Title: Junctional adhesion molecule B (JAM2), Homo sapiens [P57087]

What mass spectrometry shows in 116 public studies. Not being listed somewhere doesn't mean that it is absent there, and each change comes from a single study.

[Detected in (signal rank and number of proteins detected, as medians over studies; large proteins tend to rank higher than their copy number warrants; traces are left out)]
- temporal artery — rank 760 of 4200 (1 study)
- cerebrospinal fluid — rank 610 of 1200 (7 studies, 360 to 850)
- brainstem — rank 1200 of 4000 (1 study)
- amniotic fluid — rank 810 of 1800 (1 study)
- olfactory bulb — rank 1200 of 3300 (1 study)
- meningioma — rank 950 of 2100 (1 study)
- frontal cortex — rank 1700 of 5500 (2 studies, 1600 to 1700)
- substantia nigra — rank 1600 of 4800 (3 studies, 900 to 2300)
- motor cortex — rank 1300 of 3000 (1 study)
- occipital artery — rank 1600 of 4200 (1 study)
- thoracic aorta — rank 2000 of 6800 (1 study)
- trigeminal ganglion — rank 1200 of 2300 (1 study)
- cerebral cortex — rank 1900 of 5500 (4 studies, 1500 to 2400)
- temporal cortex — rank 1800 of 4800 (2 studies, 1600 to 1900)
- meninges — rank 1300 of 2400 (1 study)
- perirhinal cortex — rank 1900 of 4900 (1 study)
- LGG275 astrocytoma cells — rank 2000 of 5300 (1 study)
- high-grade glioma — rank 1900 of 4600 (1 study)
- white matter — rank 2000 of 5200 (2 studies, 1500 to 2600)
- cerebellum — rank 1700 of 3700 (3 studies, 1500 to 1900)
- dermal fibroblasts — rank 2200 of 5800 (2 studies, 2000 to 2300)
- Purkinje cells — rank 1700 of 3400 (1 study)
- medulla oblongata — rank 1600 of 2900 (1 study)
- differentiated neural progenitor cells — rank 2500 of 5900 (1 study)
- ReN-derived astrocytes — rank 1600 of 2300 (1 study)
- occipital cortex — rank 2000 of 3800 (1 study)
- diffuse intrinsic pontine glioma cells — rank 2100 of 4100 (1 study)
- brain — rank 2500 of 5100 (3 studies, 2000 to 2800)
- hippocampus — rank 2300 of 4200 (3 studies, 2200 to 2600)
- iPSC-derived neural cells — rank 3300 of 8300 (1 study)
- premotor cortex — rank 2200 of 3700 (1 study)
- glioblastoma — rank 3400 of 8300 (2 studies, 2000 to 4800)
- neural progenitor cells — rank 3300 of 7300 (3 studies, 3100 to 3400)
- CA1 region of hippocampus — rank 2800 of 5300 (1 study)
- testis — rank 3000 of 5700 (1 study)
- cerebral organoids — rank 3400 of 7200 (4 studies, 590 to 3700)
- myotubes — rank 2800 of 4800 (1 study)
- entorhinal cortex — rank 2800 of 4800 (1 study)
- prefrontal cortex — rank 3800 of 8500 (1 study)
- cortical organoids — rank 3100 of 5500 (2 studies, 2600 to 3500)
- iPSC-derived astrocytes — rank 3200 of 6100 (2 studies, 3100 to 3400)
- telencephalic organoids — rank 3200 of 5900 (1 study)
- brain organoids (Homo sapiens with Oropouche virus) — rank 3100 of 5200 (1 study)
- dentate gyrus — rank 3000 of 4900 (1 study)
- craniopharyngioma — rank 3200 of 5300 (1 study)
- iPSC-derived astrocytes (Homo sapiens with JC polyomavirus) — rank 3800 of 7600 (1 study)
- left ventricle — rank 3600 of 6700 (2 studies, 3300 to 3900)
- BE(2)-C cells — rank 3800 of 7400 (1 study)
- granulosa cells — rank 3400 of 5700 (1 study)
- iPSC-derived midbrain dopaminergic neurons — rank 3800 of 6800 (2 studies, 3500 to 4100)
- HAP1 cells — rank 4000 of 7100 (2 studies, 3400 to 4500)
- NB1 cells — rank 4300 of 8300 (2 studies, 4300 to 4400)
- hippocampal graft (Homo sapiens with Mus musculus) — rank 4300 of 7600 (1 study)
- breast — rank 4200 of 7300 (1 study)
- SK-N-BE(2) cells — rank 4500 of 7600 (1 study)
- iPSC-derived midbrain progenitor cells — rank 4300 of 6700 (1 study)
- lung — rank 4800 of 8300 (2 studies, 2800 to 6800)
- iPSC-derived neuronal cells — rank 4600 of 7600 (1 study)
- hTERT RPE-1 cells — rank 4500 of 7100 (1 study)
- iPSC-derived neurons — rank 4600 of 6900 (3 studies, 3000 to 4700)
- SH-SY5Y cells — rank 5100 of 8400 (5 studies, 4800 to 6700)
- induced pluripotent stem cells — rank 5100 of 7300 (1 study)
- Mast97 cells — rank 5600 of 8700 (1 study)
- iPSC-derived dopaminergic neurons — rank 5700 of 8800 (1 study)
- IMR-90 cells — rank 5600 of 8500 (1 study)
- RC-K8 cells — rank 5400 of 7800 (1 study)

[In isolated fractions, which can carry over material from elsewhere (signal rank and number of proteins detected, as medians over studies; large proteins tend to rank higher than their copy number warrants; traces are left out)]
- myotubes, culture medium — rank 160 of 2500 (1 study)
- iPSC-derived astrocytes, extracellular vesicles — rank 750 of 3600 (1 study)
- SH-SY5Y cells, cell surface — rank 610 of 2300 (1 study)
- SH-SY5Y cells, plasma membrane — rank 870 of 4600 (1 study)
- white matter, extracellular vesicles — rank 770 of 3500 (1 study)
- iPSC-derived astrocytes, extracellular vesicles (Homo sapiens with JC polyomavirus) — rank 800 of 3600 (1 study)
- IMR-5 cells, plasma membrane — rank 1300 of 4500 (1 study)

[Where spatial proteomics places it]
- plasma membrane — U2OS cells

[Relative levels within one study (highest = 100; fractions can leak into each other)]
- soft tissue cancer cell lines 100, autonomic ganglia cancer cell lines 35, pleura cancer cell lines 10
- SEM cells cell surface 100, REH cells cell surface 51, EBV B lymphoblastoid cells cell surface 44, BEL-1 cells cell surface 21, down to RS4;11 cells cell surface 13
- 697 cells 100, Kasumi-2 cells 61, SEM cells 60, REH cells 55, down to Jurkat cells 6
- fractions of neural stem cells: nucleus 100, whole 36, cytosol 18

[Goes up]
- human cerebral organoids derived from stem cells | day 25 vs day 0 of differentiation | 2.2-fold (n=4)
- human cerebral organoids derived from stem cells | day 43 vs day 0 of differentiation | 1.9-fold (n=4)
- human cerebral organoids derived from stem cells | day 70 vs day 0 of differentiation | 1.7-fold (n=4)
- human CHLA-10 Ewing sarcoma cells with doxycycline-inducible EWSR1-FLI1 shRNA | doxycycline-induced EWSR1-FLI1 knockdown vs untreated | 2.4-fold (n=3)
- 10-week cortical organoids differentiated from human induced pluripotent stem cells vs human induced pluripotent stem cells (UCLiOO017-A-1 line) | cortical organoids (IDMA medium) vs undifferentiated iPSCs | quantified only in IDMA organoid (n=3)
- 10-week cortical organoids differentiated from human induced pluripotent stem cells vs human induced pluripotent stem cells (UCLiOO017-A-1 line) | cortical organoids (BrainPhys medium) vs undifferentiated iPSCs | quantified only in BrainPhys organoid (n=3)
- laser-capture microdissected dentate gyrus of human hippocampus | semantic dementia vs non-demented controls | 1.5-fold (n=15)
- human neocortex-derived neuroepithelial stem cell cultures | 30 days of differentiation vs undifferentiated stem cells | 8.1-fold (n=3)
- human neocortex-derived neuroepithelial stem cell cultures | 60 days of differentiation vs undifferentiated stem cells | 13-fold (n=3)
- human neocortex-derived neuroepithelial stem cell cultures | 90 days of differentiation vs undifferentiated stem cells | 14-fold (n=3)
- human neocortex-derived neuroepithelial stem cell cultures | 120 days of differentiation vs undifferentiated stem cells | 3.3-fold (n=2)
- embryoid bodies differentiated from human H9 embryonic stem cells vs human H9 embryonic stem cells | embryoid body differentiation vs undifferentiated stem cells | 1.8-fold (n=3)
- human Hap1 cells | chloroquine vs untreated | 1.7-fold (n=2)
- human Hap1 cells | chloroquine vs untreated, both DDI2 knockout | 2-fold (n=2)
- human HEK293 cells | SDHA knockout vs control | quantified only in SDHA KO (n=3)
- proliferative early-passage human IMR90 lung fibroblasts | DMAG-17 (3 days) vs untreated | 2.6-fold (n=3)
- human IMR90 lung fibroblasts | replicative senescence vs proliferative cells | 1.6-fold (n=4)
- human iPSC-derived cells carrying doxycycline-inducible NGN2, cultured feeder-free | day 7 of neuronal induction vs undifferentiated iPSCs | 5.1-fold (n=3)
- human iPSC-derived cells carrying doxycycline-inducible NGN2, cultured feeder-free | day 14 of neuronal induction vs undifferentiated iPSCs | 16-fold (n=3)
- human KOLF2.1J iPSCs differentiated into neurons in culture | day 10 of neuronal differentiation vs undifferentiated iPSCs | quantified only in day 10 (n=5)
- human KOLF2.1J iPSCs differentiated into neurons in culture | day 14 of neuronal differentiation vs undifferentiated iPSCs | quantified only in day 14 (n=5)
- human KOLF2.1J iPSCs differentiated into neurons in culture | day 21 of neuronal differentiation vs undifferentiated iPSCs | quantified only in day 21 (n=5)
- human KOLF2.1J iPSCs differentiated into neurons in culture | day 28 of neuronal differentiation vs undifferentiated iPSCs | quantified only in day 28 (n=5)
- human iPSC-derived (KOLF2.1J) neurons differentiated for 21 days | H1N1 (MOI 5, 48 h) vs mock infection | 2-fold (n=3)
- human iPSC-derived (KOLF2.1J) neurons differentiated for 21 days | H1N1 (MOI 5, 5 days) vs mock infection | 1.8-fold (n=3)
- human LX2 hepatic stellate cells | TGFb vs serum-free medium alone | 1.6-fold (n=3)
- primary human myotubes differentiated in culture from skeletal muscle myoblasts in serum-free medium | IGF1 supplementation vs none, day 3 of differentiation | 1.6-fold (n=4)
- primary human myotubes differentiated in culture from skeletal muscle myoblasts in serum-free medium | day 10 vs day 1 of differentiation, without IGF1 | 3.9-fold (n=4)
- primary human myotubes differentiated in culture from skeletal muscle myoblasts in serum-free medium | day 10 vs day 1 of differentiation, with IGF1 | 3.2-fold (n=4)
- human ReNcell neural stem cells differentiated into neurons | day 3 vs day 0 of neuronal induction, 2D culture | 1.8-fold (n=2)
- human ReNcell neural stem cells differentiated into neurons | day 8 vs day 0 of neuronal induction, 2D culture | 2.2-fold (n=2)
- human ReNcell neural stem cells differentiated into neurons | day 18 vs day 0 of neuronal induction, 2D culture | 1.9-fold (n=2)
- human ReNcell neural stem cells differentiated into neurons | day 3 vs day 0 of neuronal induction, 3D culture | 1.9-fold (n=2); this study has 2 more such comparisons
- urine of adult people | CKD stage 5 vs CKD stage 1 | 4.5-fold (n=9)

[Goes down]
- amniotic fluid supernatant from human fetal pregnancies | myelomeningocele vs healthy fetuses | 1.6-fold (n=18)
- surgically resected breast tissue from patients with triple-negative breast cancer | triple-negative breast tumor vs matched adjacent non-tumor tissue | 2.7-fold (n=9)
- human HAP1 cells | NUP58 hypomorphic mutant clones vs empty vector control, both early passage | 1.5-fold (n=3)
- proliferative early-passage human IMR90 lung fibroblasts | Inflachromene (5 days) vs untreated | 1.6-fold (n=3)
- proliferative early-passage human IMR90 lung fibroblasts | hydrogen peroxide (2 h, lysed 24 h later) vs untreated | quantified only in untreated (n=3)
- small extracellular vesicles from the supernatant of human iPSC-derived astrocytes | JC polyomavirus infection (day 28) vs mock infection | 1.9-fold (n=4)
- lung tissue of non-small cell lung cancer patients | lung tumor vs normal tumor-adjacent tissue | 4.9-fold (n=25)
- primary human myotubes differentiated in culture from skeletal muscle myoblasts in serum-free medium | IGF1 supplementation vs none, day 8 of differentiation | 1.5-fold (n=4)
- primary human myotubes differentiated in culture from skeletal muscle myoblasts in serum-free medium | IGF1 supplementation vs none, day 9 of differentiation | 1.5-fold (n=4)
- human SH-SY5Y neuroblastoma cells | differentiation for 10 days vs undifferentiated, wild type | 1.8-fold (n=3)
- human SK-N-BE2 neuroblastoma cells | VZV infection (48 h) vs uninfected | 1.7-fold (n=12)
- human WERI-RB1 retinoblastoma cells | etoposide-resistant WERI-ETOR vs parental WERI-RB1 | 4.1-fold (n=5)

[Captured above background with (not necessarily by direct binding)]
- streptavidin pull-downs from patient-derived glioblastoma culture U3047MG | endocytosed biotinylated capture vs control capture, hypoxia | 9.1-fold (n=3)
- streptavidin pull-downs from patient-derived glioblastoma culture U3017MG | surface-biotinylated capture vs control capture, hypoxia | 21-fold (n=3)
- streptavidin pull-downs from patient-derived glioblastoma culture U3017MG | endocytosed biotinylated capture vs control capture, hypoxia | 22-fold (n=3)
- streptavidin pull-downs from human U87MG glioma cells | surface-biotinylated capture vs control capture, normoxia | quantified only in Surface normoxia (n=3)
- streptavidin pull-downs from human U87MG glioma cells | surface-biotinylated capture vs control capture, hypoxia | quantified only in Surface hypoxia (n=3)
- streptavidin pull-downs from human U87MG glioma cells | endocytosed biotinylated capture vs control capture, normoxia | quantified only in Endocytosed normoxia (n=3)
- streptavidin pull-downs from human U87MG glioma cells | endocytosed biotinylated capture vs control capture, hypoxia | quantified only in Endocytosed hypoxia (n=3)

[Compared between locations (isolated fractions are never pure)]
- sorted cells of the IDH1-mutant astrocytoma-derived line LGG275 after growth factor withdrawal | CD44-negative GLAST-negative oligodendrocyte-like cells vs CD44-positive GLAST-positive astrocyte-like cells | 1.5-fold lower (n=3)
- human neural stem cells | nucleus vs whole cell input | 2.8-fold higher (n=4)
- human neural stem cells | nucleus vs cytosol | 5.5-fold higher (n=4)
- Homo sapiens cell surface | RS4;11 B-ALL cells vs EBV B lymphoblastoid cells | 3.2-fold lower (n=3)
- Homo sapiens | whole adipose tissue vs stromal vascular fraction | 1.7-fold lower (n=7)

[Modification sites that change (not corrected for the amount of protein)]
- S286 phosphorylation (P57087): human RPE-1 retinal pigment epithelial cells | DYRK1A(WT)-SFB overexpression vs parental | 1.6-fold lower (n=4)